MG 20:0

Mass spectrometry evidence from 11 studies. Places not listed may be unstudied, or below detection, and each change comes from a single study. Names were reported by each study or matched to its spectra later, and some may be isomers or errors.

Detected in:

* liver (Mus musculus) [2 studies]
* hepatocytes (Homo sapiens) [1 study]
* A375 cells (Homo sapiens) [1 study]
* sciatic nerve (Mus musculus) [1 study]
* liver tumor (Mus musculus) [1 study]
* cerebral cortex (Mus musculus) [1 study]
* feces (Mus musculus) [1 study]
* supraspinatus muscle (Rattus norvegicus) [1 study]
* cultured cells (Staphylococcus aureus) [1 study]

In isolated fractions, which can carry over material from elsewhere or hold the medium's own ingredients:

* egg, lipid extract (Apis mellifera) [1 study]
* SH-SY5Y cells, endolysosomes (Homo sapiens) [1 study]